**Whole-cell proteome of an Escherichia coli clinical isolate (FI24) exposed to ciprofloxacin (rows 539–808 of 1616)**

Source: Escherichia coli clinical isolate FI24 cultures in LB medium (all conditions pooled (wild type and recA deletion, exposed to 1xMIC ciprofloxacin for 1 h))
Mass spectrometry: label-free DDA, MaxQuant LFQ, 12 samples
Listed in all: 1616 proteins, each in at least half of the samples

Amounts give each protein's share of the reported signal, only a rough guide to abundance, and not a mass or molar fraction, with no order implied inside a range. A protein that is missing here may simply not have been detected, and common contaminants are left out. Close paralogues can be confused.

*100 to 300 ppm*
amiA; argH; aroA; aroB; aroG; bamB; bglX; cbpM; citD; citF; cmoA; coaD.
corC; cpdB; cpoB; cra; creA; csdE; cybC; cydD; cysE; cysQ; dacC; dapB.
dapE; dedD; dhaK; diaA; dnaJ; dnaN; dnaT; dsdA; dusA; hypothetical protein (ECFI24_00141); Ribokinase (ECFI24_01940); elaB.
epmA; era; FAZ83_00035; FAZ83_00685; FAZ83_00840; FAZ83_01140; FAZ83_01620; FAZ83_02115; FAZ83_02135; FAZ83_02195; FAZ83_02390; FAZ83_03255.
FAZ83_03835; FAZ83_03910; FAZ83_04035; FAZ83_04115; FAZ83_04450; FAZ83_05910; FAZ83_06135; FAZ83_06610; FAZ83_06960; FAZ83_07480; FAZ83_07960; FAZ83_07995.
FAZ83_08960; FAZ83_09330; FAZ83_09940; FAZ83_10145; FAZ83_10835; FAZ83_10930; FAZ83_11005; FAZ83_11300; FAZ83_11410; FAZ83_11775; FAZ83_11785; FAZ83_12045.
FAZ83_12425; FAZ83_12930; FAZ83_13370; FAZ83_14040; FAZ83_14110; FAZ83_14250; FAZ83_14730; FAZ83_15075; FAZ83_15120; FAZ83_15160; FAZ83_16000; FAZ83_16100.
FAZ83_16600; FAZ83_16680; FAZ83_17465; FAZ83_17985; FAZ83_18300; FAZ83_18325; FAZ83_18630; FAZ83_18820; FAZ83_18980; FAZ83_18985; FAZ83_19635; FAZ83_19950.
FAZ83_20435; FAZ83_21160; FAZ83_21505; FAZ83_22310; FAZ83_22450; FAZ83_22680; FAZ83_22770; FAZ83_23155; FAZ83_23520; FAZ83_23655; FAZ83_24120; FAZ83_25575.
fecB; feoB; folC; folE; folP; folX; frmR; fruK; ftsE; galE; galM; galT.
gcvH; gcvP; gcvT; glnB; glpB; glpC; glpT; glpX; gmhB; gshA; hdeB; hemE.
hflX; hisJ; hybE; iadA; ibaG; ibpA; ilvC; ispH; kbp; kdgR; kdsD; ldhA.
lexA; ligA; lolD; lptA; lptD; lpxD; lrp; ltaE; malQ; manA; mglB; mgsA.
miaB; mioC; mnmA; mnmG; modC; moeA; msbB; mukB; murC; murE; murF; mutS.
nagD; nagE; napB; nemA; nifJ; nlpD; nlpI; nrdD; nrdR; ntrB; nudE; nuoI.
ompF; oppA; osmY; panB; panD; panM; parC; pdhR; pdxB; pdxH; pdxY; pepB.
pepN; pepP; pepT; pflA; phoP; pldA; pmbA; pncB; ppnN; proA; proB; proC.
psd; pspA; ptsG; purE; purR; purU; pyrB; pyrE; rdgC; relA; rfaF; rfaH.
ribA; rihC; rimP; rlmE; rlmG; rnb; rodZ; rpsL; rsgA; rsmD; rsuA; sapD.
sdhA; secY; selB; selD; sixA; slp; speE; sseA; sseB; sspB; sucC; tatB.
thiI; thiL; tldD; tnaA; topA; trmA; trmG; trmJ; truD; tsaD; ttcA; ubiJ.
uspE; uspF; uvrA; uvrY; wzzB; yaaA; ybcJ; ydgT; yeaK; yfcD; yggS; yidC.
yieF; yigB; yihI; yihX; yraP; zipA.